Mus musculus Hbat1 (Alpha-globin)

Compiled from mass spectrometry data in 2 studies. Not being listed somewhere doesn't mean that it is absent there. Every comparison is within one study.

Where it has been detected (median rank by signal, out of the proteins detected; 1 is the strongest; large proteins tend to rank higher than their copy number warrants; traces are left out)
- anterior presomitic mesoderm; #1200 of 7500 (1 study)
- somites; #1400 of 7500 (1 study)
- posterior presomitic mesoderm; #1400 of 7400 (1 study)
- AML12 cells; #2800 of 4100 (1 study)